# Zea mays ZEAMMB73_Zm00001d023749 (Prolyl endopeptidase)

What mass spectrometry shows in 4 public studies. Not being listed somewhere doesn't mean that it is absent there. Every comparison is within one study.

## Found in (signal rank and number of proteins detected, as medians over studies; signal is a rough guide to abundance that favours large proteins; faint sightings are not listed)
- root (Zea mays with Herbaspirillum seropedicae); no. 310 of 1000 (1 study)
- root; no. 980 of 2200 (3 studies, 660 to 1000)
- leaf; no. 1000 of 1500 (1 study)

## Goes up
- PEG osmotic stress vs control in tolerant line [leaves of popcorn maize seedlings of the osmotic-tolerant inbred line 1824-2]: 3x (n=3)
- PEG osmotic stress vs control in sensitive line [leaves of popcorn maize seedlings of the osmotic-sensitive inbred line 1877-3]: 2x (n=3)